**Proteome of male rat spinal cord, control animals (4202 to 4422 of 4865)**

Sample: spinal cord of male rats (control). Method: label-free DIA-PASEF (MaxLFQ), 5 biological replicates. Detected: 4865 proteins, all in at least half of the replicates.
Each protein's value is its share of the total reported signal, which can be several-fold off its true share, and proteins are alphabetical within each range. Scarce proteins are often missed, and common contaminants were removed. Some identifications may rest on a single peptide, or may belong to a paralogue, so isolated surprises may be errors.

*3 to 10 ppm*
symbol	accession	name
Aatf	Q9QYW0	Protein AATF
Abcb4	Q08201	Phosphatidylcholine translocator ABCB4
Abhd17c	B5DFK7	Alpha/beta hydrolase domain-containing protein 17C
Acvr1b	P80202	Activin receptor type-1B
Afm	P36953	Afamin
Ajap1	Q4W8E7	Adherens junction-associated protein 1
Ak6	Q5EB68	Adenylate kinase isoenzyme 6
Alg6	Q3T1L5	Dolichyl pyrophosphate Man9GlcNAc2 alpha-1,3-glucosyltransferase
Apaf1	Q9EPV5	Apoptotic protease-activating factor 1
Apob	Q7TMA5	Apolipoprotein B-100
Aptx	Q8K4H4	Aprataxin
Arhgap15	Q6AYC5	Rho GTPase-activating protein 15
Arhgap24	Q5U2Z7	Rho GTPase-activating protein 24
Arhgef25	Q6P720	Rho guanine nucleotide exchange factor 25
Arl14ep	Q5FVK8	ARL14 effector protein
Atf2	Q00969	Cyclic AMP-dependent transcription factor ATF-2
Atn1	P54258	Atrophin-1
Atxn3	O35815	Ataxin-3
B9d2	P0C5J3	B9 domain-containing protein 2
Bad	O35147	Bcl2-associated agonist of cell death
Bmal1	Q9EPW1	Basic helix-loop-helix ARNT-like protein 1
Brd2	Q6MGA9	Bromodomain-containing protein 2
Bysl	Q80WL2	Bystin
C1galt1	Q9JJ05	Glycoprotein-N-acetylgalactosamine 3-beta-galactosyltransferase 1
C1galt1c1	Q499P3	C1GALT1-specific chaperone 1
C1qb	P31721	Complement C1q subcomponent subunit B
C5ar1	P97520	C5a anaphylatoxin chemotactic receptor 1
Cacna1g	O54898	Voltage-dependent T-type calcium channel subunit alpha-1G
Camk1g	Q7TNJ7	Calcium/calmodulin-dependent protein kinase type 1G
Carnmt1	Q5BJZ6	Carnosine N-methyltransferase
Cbx7	P60889	Chromobox protein homolog 7
Ccdc134	Q5M862	Coiled-coil domain-containing protein 134
Ccdc174	Q5PQS7	Coiled-coil domain-containing protein 174
Ccnh	Q9R1A0	Cyclin-H
Cd14	Q63691	Monocyte differentiation antigen CD14
Cd74	P10247	H-2 class II histocompatibility antigen gamma chain
Cdk7	P51952	Cyclin-dependent kinase 7
Chrnb2	P12390	Neuronal acetylcholine receptor subunit beta-2
Ckm	P00564	Creatine kinase M-type
Clec2d11	Q0H8B9	C-type lectin domain family 2 member D11
Clic5	Q9EPT8	Chloride intracellular channel protein 5
Clk3	Q63117	Dual specificity protein kinase CLK3
Cnksr3	Q5SGD7	Connector enhancer of kinase suppressor of ras 3
Cntf	P20294	Ciliary neurotrophic factor
Cntn5	P97527	Contactin-5
Crhr1/Crhr2	P35353	Corticotropin-releasing factor receptor 1
Cript	Q792Q4	Cysteine-rich PDZ-binding protein
Ctdspl2	Q5XIK8	CTD small phosphatase-like protein 2
Ctu1	B1WBV0	Cytoplasmic tRNA 2-thiolation protein 1
Cx3cr1	P35411	CX3C chemokine receptor 1
Cyb5r4	Q68EJ0	Cytochrome b5 reductase 4
Dcbld2	Q91ZV2	Discoidin, CUB and LCCL domain-containing protein 2
Dcn	Q01129	Decorin
Dlc1	Q63744	Rho GTPase-activating protein 7
Dpy30	Q8K3E7	Protein dpy-30 homolog
Dtnbp1	Q5M834	Dysbindin
Dync2li1	Q6AY43	Cytoplasmic dynein 2 light intermediate chain 1
Eif1ad	Q5RKI6	Probable RNA-binding protein EIF1AD
Elovl6	Q920L6	Very long chain fatty acid elongase 6
Epha7	P54759	Ephrin type-A receptor 7
Fbxo31	B2RYN2	F-box only protein 31
Fbxo9	Q5U2X1	F-box only protein 9
Fbxw8	P0DL28	F-box/WD repeat-containing protein 8
Fcer1g	P20411	High affinity immunoglobulin epsilon receptor subunit gamma
Fez2	P97578	Fasciculation and elongation protein zeta-2
Fgf2	P13109	Fibroblast growth factor 2
Fndc10	D4A2Q0	Fibronectin type III domain-containing protein 10
Ftsj3	Q5RJT2	pre-rRNA 2'-O-ribose RNA methyltransferase FTSJ3
Fut9	Q99JB3	4-galactosyl-N-acetylglucosaminide 3-alpha-L-fucosyltransferase 9
Fyb1	D3ZIE4	FYN-binding protein 1
Gal	P10683	Galanin peptides
Galnt7	Q9R0C5	N-acetylgalactosaminyltransferase 7
Galr1	Q62805	Galanin receptor type 1
Ggcx	O88496	Vitamin K-dependent gamma-carboxylase
Gimap5	Q8K3L6	GTPase IMAP family member 5
Gimap8	Q4KLG2	GTPase IMAP family member 8
Gkap1	Q5XIG5	G kinase-anchoring protein 1
Glmp	Q68FV6	Glycosylated lysosomal membrane protein
Glt8d1	Q6AYF6	Glycosyltransferase 8 domain-containing protein 1
Gmfg	Q80T18	Glia maturation factor gamma
Gon4l	Q535K8	GON-4-like protein
Gpalpp1	Q4V893	GPALPP motifs-containing protein 1
Gpc3	P13265	Glypican-3
Gramd2b	Q5FVG8	GRAM domain-containing protein 2B
Grik5	Q63273	Glutamate receptor ionotropic, kainate 5
Grtp1	Q4QQU7	Growth hormone-regulated TBC protein 1
Gtf2a1	O08949	Transcription initiation factor IIA subunit 1
Gtpbp8	Q5BK22	GTP-binding protein 8
Hat1	Q5M939	Histone acetyltransferase type B catalytic subunit
Heatr6	A1EC95	HEAT repeat-containing protein 6
Hmox1	P06762	Heme oxygenase 1
Hspb6	P97541	Heat shock protein beta-6
Ica1l	Q6RUG5	Islet cell autoantigen 1-like protein
Ift172	Q9JKU3	Intraflagellar transport protein 172 homolog
Ift70a2/Ift70b	Q4QQS2	Intraflagellar transport protein 70A2
Ift80	Q66HB3	Intraflagellar transport protein 80 homolog
Il1rapl1	P59824	Interleukin-1 receptor accessory protein-like 1
Ing3	Q498T3	Inhibitor of growth protein 3
Ints14	Q66H58	Integrator complex subunit 14
Itpkc	Q80ZG2	Inositol-trisphosphate 3-kinase C
Kcnq3	O88944	Potassium voltage-gated channel subfamily KQT member 3
Kdm3a	Q63679	Lysine-specific demethylase 3A
Klhl20	D3Z8N4	Kelch-like protein 20
Klhl36	Q66HD2	Kelch-like protein 36
Klhl7	Q5XHZ6	Kelch-like protein 7
Kng1	P08934	Kininogen-1
Ldah	Q5HZX7	Lipid droplet-associated hydrolase
Leprot	Q9JLS8	Leptin receptor gene-related protein
Lrrc46	Q6AXZ2	Leucine-rich repeat-containing protein 46
Lsr	Q9WU74	Lipolysis-stimulated lipoprotein receptor
Maf1	Q5XIH0	Repressor of RNA polymerase III transcription MAF1 homolog
Max	P52164	Protein max
Mdga1	P85171	MAM domain-containing glycosylphosphatidylinositol anchor protein 1
Mef2d	O89038	Myocyte-specific enhancer factor 2D
Men1	Q9WVR8	Menin
Micall2	D3ZEN0	MICAL-like protein 2
Micu2	Q99P63	Calcium uptake protein 2, mitochondrial
Mpeg1	Q9WV57	Macrophage-expressed gene 1 protein
Mpz	P06907	Myelin protein P0
Mterf4	Q4G078	Transcription termination factor 4, mitochondrial
Naf1	Q52KK4	H/ACA ribonucleoprotein complex non-core subunit NAF1
Nbn	Q9JIL9	Nibrin
Nbr1	Q501R9	Next to BRCA1 gene 1 protein
Ncf2	A7E3N2	Neutrophil cytosol factor 2
Ndfip1	Q5U2S1	NEDD4 family-interacting protein 1
Nes	P21263	Nestin
Nfkbia	Q63746	NF-kappa-B inhibitor alpha
Nifk	Q5RJM0	MKI67 FHA domain-interacting nucleolar phosphoprotein
Nmnat2	Q0HA29	Nicotinamide/nicotinic acid mononucleotide adenylyltransferase 2
Nob1	Q6VEU1	RNA-binding protein NOB1
Nostrin	Q5I0D6	Nostrin
Npr1	P18910	Atrial natriuretic peptide receptor 1
Npy	P07808	Pro-neuropeptide Y
Npy5r	Q63634	Neuropeptide Y receptor type 5
Nradd	Q8K5A9	Death domain-containing membrane protein NRADD
Nrgn	Q04940	Neurogranin
Nts	P20068	Neurotensin/neuromedin N
Nxph1	Q63366	Neurexophilin-1
Oas1a	Q05961	2'-5'-oligoadenylate synthase 1A
Orc4	Q6P9Z8	Origin recognition complex subunit 4
Pan2	Q6IE70	PAN2-PAN3 deadenylation complex catalytic subunit Pan2
Pard6a	Q6B4M5	Partitioning defective 6 homolog alpha
Parg	Q9QYM2	Poly(ADP-ribose) glycohydrolase
Pbld	Q68G31	Phenazine biosynthesis-like domain-containing protein
Pdgfrb	Q05030	Platelet-derived growth factor receptor beta
Pdlim3	Q66HS7	PDZ and LIM domain protein 3
Phf20l1	Q4V9H5	PHD finger protein 20-like protein 1
Pigl	O35790	N-acetylglucosaminyl-phosphatidylinositol de-N-acetylase
Pip5k1b	Q5CZZ9	Phosphatidylinositol 4-phosphate 5-kinase type-1 beta
Plcg2	P24135	1-phosphatidylinositol 4,5-bisphosphate phosphodiesterase gamma-2
Polr1b	O54888	DNA-directed RNA polymerase I subunit RPA2
Pon1	P55159	Serum paraoxonase/arylesterase 1
Ppp1r10	O55000	Serine/threonine-protein phosphatase 1 regulatory subunit 10
Ppp1r1a	P19103	Protein phosphatase 1 regulatory subunit 1A
Prag1	D3ZMK9	Inactive tyrosine-protein kinase PRAG1
Prdm2	Q63755	PR domain zinc finger protein 2
Psen2	O88777	Presenilin-2
Pxmp4	P59382	Peroxisomal membrane protein 4
Rab43	Q53B90	Ras-related protein Rab-43
Rb1	P33568	Retinoblastoma-associated protein
Rcn3	I6L9G5	Reticulocalbin-3
Rhbdd1	Q4V8F3	Rhomboid-related protein 4
Rims4	Q8CIX1	Regulating synaptic membrane exocytosis protein 4
Rnf146	Q5XIK5	E3 ubiquitin-protein ligase RNF146
Rnls	Q5U2W9	Renalase
S100a4	P05942	Protein S100-A4
Scn10a/Scn11a/Scn5a/…	Q62968	Sodium channel protein type 10 subunit alpha
Sdad1	Q5XIQ5	Protein SDA1 homolog
Sema5a	D3ZTD8	Semaphorin-5A
Sema6b	O70141	Semaphorin-6B
Senp8	Q5FVJ8	Sentrin-specific protease 8
Setd6	D3ZSK5	N-lysine methyltransferase SETD6
Sgce	Q6YAT4	Epsilon-sarcoglycan
Sgf29	P0C606	SAGA-associated factor 29
Sgk3	Q8R4V0	Serine/threonine-protein kinase Sgk3
Slc25a30	Q5PQM9	Kidney mitochondrial carrier protein 1
Slc2a5	P43427	Solute carrier family 2, facilitated glucose transporter member 5
Slc2a8	Q9JJZ1	Solute carrier family 2, facilitated glucose transporter member 8
Slc5a11	Q9Z1F2	Sodium/myo-inositol cotransporter 2
Slc7a6	D3ZMM8	Y+L amino acid transporter 2
Slco1a3/Slco1a4	P70502	Solute carrier organic anion transporter family member 1A3
Slco1a4	O35913	Solute carrier organic anion transporter family member 1A4
Slco2b1	Q9JHI3	Solute carrier organic anion transporter family member 2B1
Smpdl3a	Q641Z7	Cyclic GMP-AMP phosphodiesterase SMPDL3A
Soat1	O70536	Sterol O-acyltransferase 1
Sox10	O55170	Transcription factor SOX-10
Sox5/Sox6	F1M8W4	Transcription factor SOX-5
Spp1	P08721	Osteopontin
Sra1	Q6QGW5	Steroid receptor RNA activator 1
Stx3	Q08849	Syntaxin-3
Stxbp2	Q62753	Syntaxin-binding protein 2
Syk	Q64725	Tyrosine-protein kinase SYK
Szrd1	Q5XIA2	SUZ RNA-binding domain-containing
Tada1	Q5BJQ7	Transcriptional adapter 1
Tdp1	Q4G056	Tyrosyl-DNA phosphodiesterase 1
Tefm	Q4KM51	Transcription elongation factor, mitochondrial
Tgfb1i1	Q99PD6	Transforming growth factor beta-1-induced transcript 1 protein
Tgs1	P85107	Trimethylguanosine synthase
Thap4	Q642B6	Peroxynitrite isomerase THAP4
Tle4	Q07141	Transducin-like enhancer protein 4
Tm2d2	Q566R2	TM2 domain-containing protein 2
Tm7sf3	Q5FVF4	Transmembrane 7 superfamily member 3
Tmed1	Q5BK85	Transmembrane emp24 domain-containing protein 1
Tmeff1	Q9QYV1	Tomoregulin-1
Tmem59l	Q5HZE8	Transmembrane protein 59-like
Tox2	Q76IQ7	TOX high mobility group box family member 2
Trpa1	Q6RI86	Transient receptor potential cation channel subfamily A member 1
Tssc4	Q5XIB1	U5 small nuclear ribonucleoprotein TSSC4
Ubap1	Q5XIS7	Ubiquitin-associated protein 1
Ube2b	P63149	Ubiquitin-conjugating enzyme E2 B
Ube2w	B5DEI4	Ubiquitin-conjugating enzyme E2 W
Ubxn2a	D3ZID8	UBX domain-containing protein 2A
Ubxn2b	P0C627	UBX domain-containing protein 2B
Uck2	Q9QYG8	Uridine-cytidine kinase 2
Vav1	P54100	Proto-oncogene vav
Wbp4	Q5HZF2	WW domain-binding protein 4
Wipf1	Q6IN36	WAS/WASL-interacting protein family member 1
Yipf6	Q4QQU5	Protein YIPF6
Yod1	Q32Q05	Ubiquitin thioesterase OTU1
Zgpat	Q5PPF5	Zinc finger CCCH-type with G patch domain-containing protein
Znf24	Q7TNK3	Zinc finger protein 24